== NPAS3 (Neuronal PAS domain-containing protein 3) in Homo sapiens ==

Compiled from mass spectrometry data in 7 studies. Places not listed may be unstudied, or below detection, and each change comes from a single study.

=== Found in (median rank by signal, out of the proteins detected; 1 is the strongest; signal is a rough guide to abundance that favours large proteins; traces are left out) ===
• heart left ventricle — rank 2500 of 5500 (1 study)
• ovarian tumor — rank 3800 of 6400 (1 study)
• iPSC-derived neural cells — rank 5500 of 8300 (1 study)

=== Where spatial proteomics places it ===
• nucleus — NCI-H727 cells

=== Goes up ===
• day 8 vs day 0 of neuronal induction, 2D culture, in human ReNcell neural stem cells differentiated into neurons: 1.9-fold (n=2)
• day 18 vs day 0 of neuronal induction, 2D culture, in human ReNcell neural stem cells differentiated into neurons: 1.9-fold (n=2)

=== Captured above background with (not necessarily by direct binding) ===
• IQGAP3 promoter region 1 DNA pull-down vs control pull-down, in biotinylated DNA pull-downs from nuclear extracts of human glioblastoma stem cells: 5-fold (n=2)
• IQGAP3 promoter region 2 DNA pull-down vs control pull-down, in biotinylated DNA pull-downs from nuclear extracts of human glioblastoma stem cells: 6.2-fold (n=2)

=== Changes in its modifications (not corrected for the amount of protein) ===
• T4 phosphorylation (Q8IXF0): 10% serum (10 min) vs untreated, in human ML-1 cells: 3.4-fold lower (n=4)